== Homo sapiens JAGN1, Protein jagunal homolog 1 (entries 1 to 248 of 496) ==

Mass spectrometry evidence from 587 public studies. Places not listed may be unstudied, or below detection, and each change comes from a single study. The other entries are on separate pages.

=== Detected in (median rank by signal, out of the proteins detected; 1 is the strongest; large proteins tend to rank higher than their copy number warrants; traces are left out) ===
  SK-N-BE(2) cells: rank 620 of 7600 (1 study)
  Flp-In T-REx 293 cells: rank 750 of 8300 (1 study)
  IMR-90 cells: rank 820 of 7500 (1 study)
  jejunal enterocytes: rank 840 of 6200 (1 study)
  differentiated neural progenitor cells: rank 820 of 5900 (1 study)
  NBL-S cells: rank 720 of 3900 (1 study)
  amniotic fluid cells: rank 620 of 2700 (1 study)
  T-REx-293 cells: rank 1100 of 8900 (1 study)
  bile duct: rank 910 of 4600 (1 study)
  jejunal enteroids: rank 1100 of 6700 (1 study)
  cultured adipocytes: rank 1200 of 6000 (1 study)
  AGS cells: rank 1100 of 5300 (3 studies, 960 to 3900)
  BLM cells: rank 1400 of 7700 (1 study)
  LS174T cells: rank 1300 of 6000 (1 study)
  SK-MEL-147 cells: rank 1500 of 8000 (1 study)
  143B cells: rank 1100 of 4500 (1 study)
  HPAF-II cells: rank 1200 of 4900 (1 study)
  HCC1937 cells: rank 1100 of 4100 (1 study)
  microglia: rank 1500 of 7200 (1 study)
  A375R cells: rank 1400 of 5600 (1 study)
  SK-MEL-2 cells: rank 1500 of 6600 (1 study)
  CD4+ CAR-T cells: rank 1300 of 5100 (1 study)
  sperm: rank 1300 of 5000 (5 studies, 1100 to 3100)
  AML cells: rank 1600 of 6300 (2 studies, 1500 to 1700)
  skeletal muscle fibers: rank 1100 of 2800 (2 studies, 110 to 2000)
  GP2d cells: rank 1700 of 6700 (1 study)
  NCI-H1975 cells: rank 1900 of 7900 (1 study)
  PSN1 cells: rank 2000 of 8900 (1 study)
  PEO1 cells: rank 1700 of 6300 (1 study)
  metastatic pancreatic ductal adenocarcinoma tumor: rank 1700 of 7000 (1 study)
  kidney organoids: rank 1400 of 4200 (1 study)
  hepatocytes: rank 1400 of 4300 (6 studies, 1200 to 2200)
  jejunal mucosa: rank 1700 of 6400 (1 study)
  glioma stem cells: rank 1600 of 5300 (2 studies, 1300 to 1800)
  A431 cells: rank 1900 of 7900 (1 study)
  granulosa cells: rank 1500 of 4600 (3 studies, 1100 to 2300)
  OV231 cells: rank 1900 of 7200 (1 study)
  hepatocyte spheroids: rank 1400 of 3700 (1 study)
  liver metastasis: rank 1900 of 7000 (1 study)
  glioblastoma primary cells: rank 1300 of 3200 (1 study)
  HCT-15 cells: rank 1700 of 5400 (1 study)
  fibroblasts: rank 1600 of 4700 (2 studies, 1500 to 1700)
  prostate cancer organoids: rank 2000 of 7100 (1 study)
  JHOC-5 cells: rank 2000 of 6900 (2 studies, 1200 to 2700)
  NLF cells: rank 1400 of 3600 (1 study)
  leukemic stem/progenitor cells: rank 2100 of 7800 (1 study)
  KM12 cells: rank 2000 of 6700 (1 study)
  A549-ACE2 cells (Homo sapiens with Severe acute respiratory syndrome-related coronavirus): rank 1900 of 5700 (1 study)
  adrenal gland: rank 2000 of 6300 (3 studies, 1900 to 2600)
  cholangiocytes: rank 2200 of 7500 (1 study)
  dermal lymphatic endothelial cells: rank 1700 of 4600 (1 study)
  K562 cells: rank 2100 of 7000 (13 studies, middle half 1700 to 2900)
  liver sinusoidal endothelial cells: rank 2100 of 6800 (1 study)
  LM3 cells: rank 1800 of 5300 (1 study)
  RH36 cells: rank 1700 of 4300 (1 study)
  THP-1 macrophages: rank 1900 of 5500 (5 studies, 1300 to 2600)
  NB1 cells: rank 2300 of 8300 (2 studies, 2100 to 2500)
  neural stem cells: rank 2400 of 8400 (2 studies, 1400 to 3300)
  iPSC-derived dopaminergic neurons: rank 2400 of 8800 (1 study)
  LPS141 cells: rank 2100 of 6600 (1 study)
  myotubes: rank 1500 of 3500 (2 studies, 1400 to 1700)
  LGG275 astrocytoma cells: rank 1900 of 5300 (1 study)
  cerebral organoids: rank 2100 of 6100 (4 studies, 1700 to 3700)
  low-grade serous ovarian cancer cells: rank 1500 of 3400 (1 study)
  HMy2.C1R cells: rank 2300 of 7700 (1 study)
  hepatic stellate cells: rank 2100 of 6400 (1 study)
  A2780 cells: rank 2100 of 6300 (2 studies)
  Capan-2 cells: rank 1900 of 4900 (1 study)
  SW1463 cells: rank 2500 of 8600 (1 study)
  MKN45 cells: rank 1300 of 2400 (1 study)
  nasal epithelium ALI culture: rank 1800 of 4300 (1 study)
  AC16 cells: rank 2200 of 6500 (2 studies, 1800 to 2500)
  mobilized peripheral blood CD34+ cells: rank 2500 of 8300 (1 study)
  A549 cells: rank 2300 of 7100 (16 studies, middle half 1800 to 3800)
  CD8+ T cells: rank 1500 of 2900 (1 study)
  adipocytes: rank 1700 of 3700 (2 studies, 1500 to 1800)
  HPAC cells: rank 2100 of 6100 (1 study)
  nasal epithelium ALI culture (Homo sapiens with Severe acute respiratory syndrome coronavirus 2): rank 1800 of 4300 (1 study)
  MCF10A cells: rank 2300 of 6800 (6 studies, 830 to 5000)
  iPSC-derived cardiomyocytes: rank 2200 of 6300 (4 studies, 1900 to 4400)
  proximal tubular epithelial cells: rank 2200 of 6400 (1 study)
  colon: rank 1900 of 4400 (3 studies, 1800 to 3000)
  Jurkat cells: rank 2300 of 6800 (9 studies, middle half 1500 to 3600)
  monocyte-derived macrophages: rank 2000 of 5100 (4 studies, 1400 to 3400)
  CaOV3 cells: rank 2000 of 5000 (1 study)
  thoracic aorta: rank 2300 of 6800 (1 study)
  induced neurons: rank 2500 of 7800 (2 studies, 550 to 4500)
  HEL cells: rank 2100 of 5500 (1 study)
  iPSC-derived neurons: rank 2400 of 6900 (5 studies, 1800 to 4500)
  pancreatic cancer cells: rank 2400 of 7000 (2 studies, 1900 to 2900)
  HEK293 cells: rank 2400 of 7000 (30 studies, middle half 1700 to 3100)
  organotypic epidermis: rank 2300 of 6700 (1 study)
  AsPC-1 cells: rank 2300 of 6700 (1 study)
  induced hepatocytes: rank 2200 of 5900 (1 study)
  muscle-tendon tissue: rank 1600 of 3000 (1 study)
  skeletal muscle: rank 1700 of 3600 (4 studies, 1000 to 1900)
  HepaRG cells: rank 1400 of 2400 (1 study)
  liver spheroids: rank 2300 of 5900 (1 study)
  head and neck squamous cell carcinoma tumor: rank 2800 of 9200 (1 study)
  NCI-H2030 cells: rank 2200 of 5600 (2 studies, 2000 to 2400)
  T47D cells: rank 2200 of 5700 (4 studies, 1800 to 4300)
  Huh7 cells (Homo sapiens with MERS coronavirus): rank 2500 of 6900 (1 study)
  DLD-1 cells: rank 2600 of 7800 (4 studies, 1500 to 3600)
  glioblastoma cells: rank 2200 of 5400 (4 studies, 1500 to 4900)
  HSMM-C3 cells: rank 1900 of 4100 (1 study)
  colorectal tumor: rank 3000 of 10000 (1 study)
  HPNE cells: rank 2100 of 4900 (1 study)
  SW620 cells: rank 2400 of 6500 (1 study)
  MDA-MB-231-LM2 cells: rank 2300 of 5600 (1 study)
  CD8+ CAR-T cells: rank 2400 of 6400 (1 study)
  MDA-MB-415 cells: rank 1900 of 4000 (1 study)
  mitral valve: rank 1700 of 3000 (1 study)
  exocrine pancreas: rank 2300 of 5800 (2 studies)
  craniopharyngioma: rank 2200 of 5300 (1 study)
  liver: rank 2100 of 4900 (13 studies, middle half 1800 to 2200)
  iPSC-derived midbrain dopaminergic neurons: rank 2500 of 6800 (2 studies, 2400 to 2600)
  Merkel cell carcinoma xenograft tumor (Homo sapiens with Mus musculus): rank 3200 of 11000 (1 study)
  LNCaP cells: rank 2500 of 6400 (4 studies, 1600 to 3000)
  HepG2 cells: rank 2500 of 6700 (17 studies, middle half 1500 to 3300)
  mesenchymal stem cells: rank 1600 of 2700 (1 study)
  placenta barrier model: rank 2600 of 7000 (1 study)
  urothelial tumor cells: rank 1900 of 3700 (1 study)
  SUM159PT cells: rank 2300 of 5600 (2 studies, 2100 to 2600)
  Calu-3 cells: rank 2700 of 7400 (2 studies, 2000 to 3500)
  skin fibroblasts: rank 2300 of 5100 (4 studies, 1700 to 4900)
  glioblastoma stem cells: rank 1700 of 2900 (2 studies, 1500 to 2000)
  induced pluripotent stem cells: rank 2800 of 8000 (5 studies, 2400 to 5400)
  dermal fibroblasts: rank 2400 of 5900 (5 studies, 1800 to 3400)
  SK-MEL-28 cells: rank 3300 of 11000 (1 study)
  H1299 cells: rank 2800 of 7500 (2 studies, 2500 to 3100)
  T cells: rank 2000 of 3700 (3 studies, 1300 to 2500)
  SNU-387 cells: rank 2600 of 6300 (2 studies, 2400 to 2700)
  Hep3B2.1-7 cells: rank 2700 of 6600 (1 study)
  Huh7 cells: rank 2800 of 7400 (9 studies, middle half 2100 to 3700)
  SH-SY5Y cells: rank 2900 of 7500 (11 studies, middle half 2400 to 5100)
  cerebellum: rank 1800 of 2900 (1 study)
  OV81.2 cells: rank 2800 of 7200 (1 study)
  pancreatic islets: rank 2800 of 6900 (1 study)
  EA.hy926 cells: rank 3000 of 7900 (2 studies, 2100 to 3900)
  Huh7 cells (Homo sapiens with SARS coronavirus): rank 2700 of 6500 (1 study)
  skin mast cells: rank 1800 of 2900 (1 study)
  iPSC-derived cardiomyocyte differentiation culture: rank 2200 of 4400 (1 study)
  NIH:OVCAR-3 cells: rank 2400 of 4900 (1 study)
  ovarian tumor: rank 2900 of 7300 (3 studies, 1900 to 4300)
  A549-ACE2 cells (Homo sapiens with Severe acute respiratory syndrome coronavirus 2): rank 2500 of 5400 (2 studies, 2000 to 3000)
  A549-ACE2 cells: rank 2500 of 5400 (2 studies, 2200 to 2900)
  MDA-MB-231 cells: rank 2400 of 5100 (19 studies, middle half 1900 to 3300)
  THP-1 cells: rank 2700 of 6100 (7 studies, 1700 to 3600)
  stratum corneum: rank 2000 of 3500 (1 study)
  blood outgrowth endothelial cells: rank 3100 of 8300 (1 study)
  OVCAR-3 cells: rank 3200 of 8700 (2 studies, 1900 to 4500)
  CD4+ T cells: rank 3000 of 7700 (2 studies, 2000 to 4100)
  BT-549 cells: rank 2500 of 5200 (2 studies, 1100 to 3900)
  PC-3 cells: rank 2900 of 6900 (7 studies, 2000 to 3500)
  ABC-1 cells: rank 2000 of 3300 (1 study)
  RD cells: rank 3100 of 7700 (2 studies, 2000 to 4100)
  NCI-H660 cells: rank 3400 of 9500 (1 study)
  anterior lens capsule: rank 2600 of 5500 (1 study)
  HEK293T cells: rank 2800 of 6200 (19 studies, middle half 2200 to 3400)
  HFF-1 cells: rank 2800 of 6500 (2 studies, 1500 to 4200)
  urothelial tumoroids: rank 2200 of 3800 (1 study)
  trophectoderm-like cells: rank 3300 of 8600 (1 study)
  LS1034 cells: rank 3100 of 7900 (1 study)
  lung: rank 3300 of 8800 (3 studies, 2300 to 5700)
  patient-derived glioblastoma cells: rank 2300 of 4100 (1 study)
  iPSC-derived macrophages: rank 3000 of 7200 (2 studies, 2800 to 3200)
  MCF-7 cells: rank 2900 of 6700 (16 studies, middle half 2200 to 3600)
  acute myeloid leukemia cells: rank 2300 of 4300 (1 study)
  podocytes: rank 1900 of 2900 (1 study)
  diffuse intrinsic pontine glioma cells: rank 2200 of 3800 (1 study)
  A375 cells: rank 2800 of 6000 (7 studies, 1400 to 4000)
  soleus muscle: rank 2500 of 4700 (2 studies, 1200 to 3700)
  peripheral blood mononuclear cells: rank 2800 of 6300 (3 studies, 2400 to 4200)
  Ramos cells: rank 3000 of 6800 (1 study)
  skin tumor: rank 2900 of 6500 (1 study)
  primary hepatocytes: rank 2700 of 5400 (2 studies, 2400 to 3000)
  brown adipocytes: rank 2000 of 3100 (1 study)
  chronic lymphocytic leukemia cells: rank 2300 of 4000 (2 studies, 2200 to 2500)
  cardiac organoids: rank 2600 of 5000 (2 studies, 1800 to 3500)
  BT-474 cells: rank 3300 of 7700 (2 studies, 3000 to 3500)
  keratinocytes: rank 2200 of 3600 (2 studies, 2200 to 2300)
  OVSAHO cells: rank 2600 of 5000 (1 study)
  HL-60 cells: rank 2800 of 5500 (2 studies, 2100 to 3500)
  MIA PaCa-2 cells: rank 2900 of 6100 (7 studies, 1400 to 3900)
  neutrophils: rank 2100 of 3200 (1 study)
  C3A cells: rank 2200 of 3400 (1 study)
  liver endothelial cells: rank 3500 of 8400 (1 study)
  aortic endothelial cells: rank 3000 of 6100 (2 studies, 2400 to 3500)
  bone marrow mesenchymal stromal cells: rank 2600 of 4800 (2 studies, 1400 to 3800)
  iPSC-derived myoblasts: rank 2900 of 5700 (1 study)
  HT-1080 cells: rank 3100 of 6600 (4 studies, 2100 to 3700)
  colon cancer cells: rank 3000 of 6100 (1 study)
  cultured cancer cells: rank 3500 of 8300 (1 study)
  U937 cells: rank 2800 of 5400 (4 studies, 1000 to 3700)
  cardiac endothelial cells: rank 3500 of 8400 (1 study)
  BE(2)-C cells: rank 3300 of 7400 (1 study)
  GAMG cells: rank 3200 of 7000 (2 studies, 1800 to 4700)
  SK-OV-3 cells: rank 2700 of 4900 (2 studies, 2700 to 2800)
  A549 cells (Homo sapiens with Simian adenovirus Y25 with Severe acute respiratory syndrome coronavirus 2): rank 3100 of 6400 (1 study)
  HLE-B3 cells: rank 2700 of 4600 (1 study)
  iPSC-derived microglia: rank 3200 of 6700 (2 studies, 2500 to 3900)
  22Rv1 cells: rank 2800 of 5200 (5 studies, 1900 to 3600)
  451Lu cells: rank 2500 of 4000 (1 study)
  peripheral blood leukemia cells: rank 3000 of 5600 (3 studies, 2700 to 3400)
  kidney cortex: rank 3100 of 6200 (1 study)
  SW480 cells: rank 3600 of 8500 (3 studies, 1900 to 4900)
  OVCAR-8 cells: rank 3200 of 6300 (2 studies, 3000 to 3300)
  HEK293 Flp-In cells: rank 3600 of 8400 (1 study)
  pancreatic duct-like organoids: rank 2800 of 5000 (2 studies, 2000 to 3600)
  bronchial epithelial cells: rank 2700 of 4600 (2 studies, 2000 to 3400)
  Mono-Mac-6 cells: rank 3100 of 6000 (1 study)
  MEG-01 cells: rank 3400 of 7300 (2 studies, 2500 to 4300)
  HCT116 cells: rank 3100 of 6000 (18 studies, middle half 2300 to 3800)
  hippocampus: rank 2900 of 5300 (1 study)
  tonsil: rank 2900 of 5000 (1 study)
  peripheral blood AML blasts: rank 3000 of 5500 (1 study)
  CA1 region of hippocampus: rank 3000 of 5300 (1 study)
  brain endothelial cells: rank 3700 of 8500 (1 study)
  A673 cells: rank 3200 of 6300 (1 study)
  heart: rank 2700 of 4200 (1 study)
  N/TERT-1 keratinocytes: rank 3400 of 6900 (1 study)
  coronary artery endothelial cells: rank 2800 of 4800 (1 study)
  C-28/I2 cells: rank 2500 of 3800 (1 study)
  BT-20 cells: rank 3200 of 6000 (2 studies, 1800 to 4600)
  NB4 cells: rank 2900 of 4900 (2 studies, 2600 to 3100)
  kidney endothelial cells: rank 3800 of 8500 (1 study)
  MM1 cells: rank 3300 of 6400 (2 studies, 3200 to 3400)
  lymphoma cell lines: rank 3900 of 9100 (1 study)
  skin organoid epidermis: rank 3500 of 7100 (1 study)
  LX-2 cells: rank 3500 of 7300 (2 studies, 2400 to 4700)
  WM239A cells: rank 3500 of 7200 (1 study)
  Hs 578T cells: rank 3200 of 5800 (1 study)
  JJN-3 cells: rank 3800 of 8400 (1 study)
  endothelial colony forming cells: rank 3800 of 8300 (1 study)
  iPSC-derived astrocytes: rank 3400 of 6800 (3 studies, 2600 to 3800)
  cortical organoids: rank 2900 of 4800 (1 study)
  SET-2 cells: rank 3200 of 5900 (1 study)
  intestinal organoid monolayers (Homo sapiens with microbial community): rank 3300 of 6300 (1 study)
  HepAD38 cells: rank 2800 of 4400 (1 study)
  HT-29 cells: rank 3800 of 8300 (4 studies, 2000 to 4000)
  patient-derived tumoroids: rank 3400 of 6600 (1 study)
  RPE1 cells: rank 3000 of 5100 (2 studies, 2500 to 3500)
  RKO cells: rank 3500 of 6700 (2 studies, 2000 to 4900)
  limbal epithelial stem cells: rank 2700 of 4100 (1 study)
  embryonic stem cells: rank 3900 of 8400 (2 studies, 2800 to 5000)
  breast tumor: rank 3500 of 6700 (1 study)
  breast: rank 3700 of 7300 (1 study)
  KG-1 cells: rank 3300 of 6000 (1 study)